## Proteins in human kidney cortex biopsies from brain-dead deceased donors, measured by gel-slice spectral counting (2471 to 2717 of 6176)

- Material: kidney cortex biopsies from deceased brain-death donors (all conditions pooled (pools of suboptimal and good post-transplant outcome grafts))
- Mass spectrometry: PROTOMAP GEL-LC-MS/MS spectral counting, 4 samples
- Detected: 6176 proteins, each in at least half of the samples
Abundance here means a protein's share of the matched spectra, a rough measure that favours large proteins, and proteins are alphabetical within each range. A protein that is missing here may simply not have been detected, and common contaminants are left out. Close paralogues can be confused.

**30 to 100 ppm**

| gene name | protein name |
| --- | --- |
| ABCB8 | Mitochondrial potassium channel ATP-binding subunit |
| ABCC6 | ATP-binding cassette sub-family C member 6 |
| ACMSD | 2-amino-3-carboxymuconate-6-semialdehyde decarboxylase |
| ACTBL2 | Beta-actin-like protein 2 |
| ADI1 | Acireductone dioxygenase |
| ADPRS | ADP-ribosylhydrolase ARH3 |
| AFAP1L2 | Actin filament-associated protein 1-like 2 |
| AFM | Afamin |
| AIF1 | Allograft inflammatory factor 1 |
| AIG1 | Androgen-induced gene 1 protein |
| AIMP2 | Aminoacyl tRNA synthase complex-interacting multifunctional protein 2 |
| ALG5 | Dolichyl-phosphate beta-glucosyltransferase |
| ANG | Angiogenin |
| ANP32B | Acidic leucine-rich nuclear phosphoprotein 32 family member B |
| APOA2 | Apolipoprotein A-II |
| ARF4 | ADP-ribosylation factor 4 |
| ARFGAP3 | ADP-ribosylation factor GTPase-activating protein 3 |
| ARL1 | ADP-ribosylation factor-like protein 1 |
| ARSB | Arylsulfatase B |
| ATPAF2 | ATP synthase mitochondrial F1 complex assembly factor 2 |
| ATXN2L | Ataxin-2-like protein |
| BAG3 | BAG family molecular chaperone regulator 3 |
| BAX | Apoptosis regulator BAX |
| BPGM | Bisphosphoglycerate mutase |
| BROX | BRO1 domain-containing protein BROX |
| C1QC | Complement C1q subcomponent subunit C |
| C8B | Complement component C8 beta chain |
| CADM4 | Cell adhesion molecule 4 |
| CAMSAP3 | Calmodulin-regulated spectrin-associated protein 3 |
| CARD19 | Caspase recruitment domain-containing protein 19 |
| CCDC124 | Coiled-coil domain-containing protein 124 |
| CD14 | Monocyte differentiation antigen CD14 |
| CD34 | Hematopoietic progenitor cell antigen CD34 |
| CDH13 | Cadherin-13 |
| CKMT2 | Creatine kinase S-type, mitochondrial |
| CLIC2 | Chloride intracellular channel protein 2 |
| COA3 | Cytochrome c oxidase assembly factor 3 homolog, mitochondrial |
| COA6 | Cytochrome c oxidase assembly factor 6 homolog |
| COG3 | Conserved oligomeric Golgi complex subunit 3 |
| COMMD5 | COMM domain-containing protein 5 |
| COPS5 | COP9 signalosome complex subunit 5 |
| COQ7 | NADPH-dependent 3-demethoxyubiquinone 3-hydroxylase, mitochondrial |
| COX20 | Cytochrome c oxidase assembly protein COX20, mitochondrial |
| CRIP1 | Cysteine-rich protein 1 |
| CSNK1A1 | Casein kinase I isoform alpha |
| CSNK2A1 | Casein kinase II subunit alpha |
| CSNK2A2 | Casein kinase II subunit alpha' |
| CSTF2 | Cleavage stimulation factor subunit 2 |
| DCAKD | Dephospho-CoA kinase domain-containing protein |
| DCPS | m7GpppX diphosphatase |
| DCTD | Deoxycytidylate deaminase |
| DDX42 | ATP-dependent RNA helicase DDX42 |
| DEK | Protein DEK |
| DHRS1 | Dehydrogenase/reductase SDR family member 1 |
| DIS3 | Exosome complex exonuclease RRP44 |
| DMTN | Dematin |
| DPY30 | Protein dpy-30 homolog |
| DST | Dystonin |
| EARS2 | Nondiscriminating glutamyl-tRNA synthetase EARS2, mitochondrial |
| EFHD2 | EF-hand domain-containing protein D2 |
| EIF1 | Eukaryotic translation initiation factor 1 |
| EIF2AK2 | Interferon-induced, double-stranded RNA-activated protein kinase |
| EIF3H | Eukaryotic translation initiation factor 3 subunit H |
| EIF6 | Eukaryotic translation initiation factor 6 |
| ELAC2 | Zinc phosphodiesterase ELAC protein 2 |
| EPM2AIP1 | EPM2A-interacting protein 1 |
| EPS15 | Epidermal growth factor receptor substrate 15 |
| ERAP2 | Endoplasmic reticulum aminopeptidase 2 |
| FAF2 | FAS-associated factor 2 |
| FAM210A | Protein FAM210A |
| FAM3C | Protein FAM3C |
| FAM91A1 | Protein FAM91A1 |
| FNTA | Protein farnesyltransferase/geranylgeranyltransferase type-1 subunit alpha |
| FXR1 | RNA-binding protein FXR1 |
| GDPD3 | Lysophospholipase D GDPD3 |
| GFUS | GDP-L-fucose synthase |
| GGA1 | ADP-ribosylation factor-binding protein GGA1 |
| GLRX5 | Glutaredoxin-related protein 5, mitochondrial |
| GOLGA5 | Golgin subfamily A member 5 |
| GOLIM4 | Golgi integral membrane protein 4 |
| GOSR1 | Golgi SNAP receptor complex member 1 |
| GRSF1 | G-rich sequence factor 1 |
| GSTM2 | Glutathione S-transferase Mu 2 |
| GUK1 | Guanylate kinase |
| GYS1 | Glycogen [starch] synthase, muscle |
| HMGN3 | High mobility group nucleosome-binding domain-containing protein 3 |
| IDNK | Probable gluconokinase |
| IGKV2D-24 | Probable non-functional immunoglobulin kappa variable 2D-24 |
| ISCA2 | Iron-sulfur cluster assembly 2 homolog, mitochondrial |
| ISCU | Iron-sulfur cluster assembly enzyme ISCU |
| KANK3 | KN motif and ankyrin repeat domain-containing protein 3 |
| KDELR1 | ER lumen protein-retaining receptor 1 |
| KIF1B | Kinesin-like protein KIF1B |
| LAMTOR2 | Ragulator complex protein LAMTOR2 |
| LSM2 | U6 snRNA-associated Sm-like protein LSm2 |
| LUZP1 | Leucine zipper protein 1 |
| M6PR | Cation-dependent mannose-6-phosphate receptor |
| MAPK3 | Mitogen-activated protein kinase 3 |
| MARCKS | Myristoylated alanine-rich C-kinase substrate |
| MBOAT7 | Membrane-bound acylglycerophosphatidylinositol O-acyltransferase MBOAT7 |
| MCAT | Malonyl-CoA-acyl carrier protein transacylase, mitochondrial |
| MCEE | Methylmalonyl-CoA epimerase, mitochondrial |
| MFGE8 | Lactadherin |
| MFSD10 | Major facilitator superfamily domain-containing protein 10 |
| MIOS | GATOR2 complex protein MIOS |
| MMS19 | MMS19 nucleotide excision repair protein homolog |
| MRPL17 | Large ribosomal subunit protein bL17m |
| MRPL23 | Large ribosomal subunit protein uL23m |
| MRPL28 | Large ribosomal subunit protein bL28m |
| MRPL3 | Large ribosomal subunit protein uL3m |
| MRPL37 | Large ribosomal subunit protein mL37 |
| MRPL44 | Large ribosomal subunit protein mL44 |
| MRPL47 | Large ribosomal subunit protein uL29m |
| MRPL53 | Large ribosomal subunit protein mL53 |
| MRPL58 | Large ribosomal subunit protein mL62 |
| MRPS12 | Small ribosomal subunit protein uS12m |
| MRPS18A | Large ribosomal subunit protein mL66 |
| MRPS23 | Small ribosomal subunit protein mS23 |
| MRPS35 | Small ribosomal subunit protein mS35 |
| MRRF | Ribosome-recycling factor, mitochondrial |
| MT-CYB | Cytochrome b |
| MTFP1 | Mitochondrial fission process protein 1 |
| MYADM | Myeloid-associated differentiation marker |
| NDE1 | Nuclear distribution protein nudE homolog 1 |
| NENF | Neudesin |
| NEXN | Nexilin |
| NIF3L1 | NIF3-like protein 1 |
| NLRX1 | NLR family member X1 |
| NPEPL1 | Probable aminopeptidase NPEPL1 |
| NTPCR | Cancer-related nucleoside-triphosphatase |
| NUBP2 | Cytosolic Fe-S cluster assembly factor NUBP2 |
| NUDT16L1 | Tudor-interacting repair regulator protein |
| NUP153 | Nuclear pore complex protein Nup153 |
| NUP155 | Nuclear pore complex protein Nup155 |
| NUTF2 | Nuclear transport factor 2 |
| NXF1 | Nuclear RNA export factor 1 |
| OSBPL10 | Oxysterol-binding protein-related protein 10 |
| PAK4 | Serine/threonine-protein kinase PAK 4 |
| PALS2 | Protein PALS2 |
| PBXIP1 | Pre-B-cell leukemia transcription factor-interacting protein 1 |
| PEF1 | Peflin |
| PELP1 | Proline-, glutamic acid- and leucine-rich protein 1 |
| PHYHD1 | Phytanoyl-CoA dioxygenase domain-containing protein 1 |
| PIK3C2A | Phosphatidylinositol 4-phosphate 3-kinase C2 domain-containing subunit alpha |
| PITHD1 | PITH domain-containing protein 1 |
| PLCL1 | Inactive phospholipase C-like protein 1 |
| PLPP3 | Phospholipid phosphatase 3 |
| PPP1R9B | Neurabin-2 |
| PPP3CA | Protein phosphatase 3 catalytic subunit alpha |
| PRKAR2B | cAMP-dependent protein kinase type II-beta regulatory subunit |
| PROM1 | Prominin-1 |
| PROM2 | Prominin-2 |
| PRPF3 | U4/U6 small nuclear ribonucleoprotein Prp3 |
| PRUNE2 | Protein prune homolog 2 |
| PSPH | Phosphoserine phosphatase |
| PTK7 | Inactive tyrosine-protein kinase 7 |
| PTPRG | Receptor-type tyrosine-protein phosphatase gamma |
| PXMP2 | Peroxisomal membrane protein 2 |
| PYCR3 | Pyrroline-5-carboxylate reductase 3 |
| RAB4A | Ras-related protein Rab-4A |
| RABGAP1 | Rab GTPase-activating protein 1 |
| RABGGTA | Geranylgeranyl transferase type-2 subunit alpha |
| RABL3 | Rab-like protein 3 |
| RALGAPB | Ral GTPase-activating protein subunit beta |
| RBBP9 | Serine hydrolase RBBP9 |
| RBM12 | RNA-binding protein 12 |
| RBM8A | RNA-binding protein 8A |
| RBP1 | Retinol-binding protein 1 |
| RCC2 | Protein RCC2 |
| RELCH | RAB11-binding protein RELCH |
| RFTN1 | Raftlin |
| RNASE1 | Ribonuclease pancreatic |
| RNASE6 | Ribonuclease K6 |
| RNASET2 | Ribonuclease T2 |
| RPL32 | Large ribosomal subunit protein eL32 |
| RPL36 | Large ribosomal subunit protein eL36 |
| RPLP1 | Large ribosomal subunit protein P1 |
| RPRD1B | Regulation of nuclear pre-mRNA domain-containing protein 1B |
| RRAGC | Ras-related GTP-binding protein C |
| RTCA | RNA 3'-terminal phosphate cyclase |
| S100A9 | Protein S100-A9 |
| SAP18 | Histone deacetylase complex subunit SAP18 |
| SCYL2 | SCY1-like protein 2 |
| SEC13 | Protein SEC13 homolog |
| SEC62 | Translocation protein SEC62 |
| SEL1L | Protein sel-1 homolog 1 |
| SELENOO | Protein adenylyltransferase SelO, mitochondrial |
| SEPHS2 | Selenide, water dikinase 2 |
| SF3B6 | Splicing factor 3B subunit 6 |
| SH3GLB1 | Endophilin-B1 |
| SIRT3 | NAD-dependent protein deacetylase sirtuin-3, mitochondrial |
| SIRT5 | NAD-dependent protein deacylase sirtuin-5, mitochondrial |
| SLC67A1 | Solute carrier family 67 member A1 |
| SNAP23 | Synaptosomal-associated protein 23 |
| SNU13 | NHP2-like protein 1 |
| SNX29 | Sorting nexin-29 |
| SRP72 | Signal recognition particle subunit SRP72 |
| SRSF7 | Serine/arginine-rich splicing factor 7 |
| SSH3 | Protein phosphatase Slingshot homolog 3 |
| SSR3 | Translocon-associated protein subunit gamma |
| STIM1 | Stromal interaction molecule 1 |
| SUN1 | SUN domain-containing protein 1 |
| TBC1D15 | TBC1 domain family member 15 |
| TBC1D5 | TBC1 domain family member 5 |
| TIMM9 | Mitochondrial import inner membrane translocase subunit Tim9 |
| TMCO1 | Calcium load-activated calcium channel |
| TMX1 | Thioredoxin-related transmembrane protein 1 |
| TPSB2 | Tryptase beta-2 |
| TRAPPC3 | Trafficking protein particle complex subunit 3 |
| TRAPPC6B | Trafficking protein particle complex subunit 6B |
| TREH | Trehalase |
| TRIP6 | Thyroid receptor-interacting protein 6 |
| TRMT11 | tRNA (guanine(10)-N(2))-methyltransferase TRMT11 |
| TRNT1 | CCA tRNA nucleotidyltransferase 1, mitochondrial |
| TRPM4 | Transient receptor potential cation channel subfamily M member 4 |
| TSC2 | Tuberin |
| TSTD1 | Thiosulfate:glutathione sulfurtransferase |
| TTLL12 | Tubulin--tyrosine ligase-like protein 12 |
| TXN2 | Thioredoxin, mitochondrial |
| UBA5 | Ubiquitin-like modifier-activating enzyme 5 |
| UBE2I | SUMO-conjugating enzyme UBC9 |
| UBQLN2 | Ubiquilin-2 |
| UBXN1 | UBX domain-containing protein 1 |
| UFM1 | Ubiquitin-fold modifier 1 |
| UFSP2 | Ufm1-specific protease 2 |
| USP4 | Ubiquitin carboxyl-terminal hydrolase 4 |
| USP8 | Ubiquitin carboxyl-terminal hydrolase 8 |
| VAMP8 | Vesicle-associated membrane protein 8 |
| VBP1 | Prefoldin subunit 3 |
| VCAM1 | Vascular cell adhesion protein 1 |
| VKORC1 | Vitamin K epoxide reductase complex subunit 1 |
| VPS11 | Vacuolar protein sorting-associated protein 11 homolog |
| VPS16 | Vacuolar protein sorting-associated protein 16 homolog |
| VPS26C | Vacuolar protein sorting-associated protein 26C |
| VPS28 | Vacuolar protein sorting-associated protein 28 homolog |
| VWA1 | von Willebrand factor A domain-containing protein 1 |
| WASL | Actin nucleation-promoting factor WASL |
| WBP11 | WW domain-binding protein 11 |
| WDR13 | WD repeat-containing protein 13 |
| WDR48 | WD repeat-containing protein 48 |
| WDR5 | WD repeat-containing protein 5 |
| XAB2 | Pre-mRNA-splicing factor SYF1 |
| YARS2 | Tyrosine--tRNA ligase, mitochondrial |
| YTHDF3 | YTH domain-containing family protein 3 |
| ZFR | Zinc finger RNA-binding protein |
| ZNF326 | DBIRD complex subunit ZNF326 |
| ZNF638 | Zinc finger protein 638 |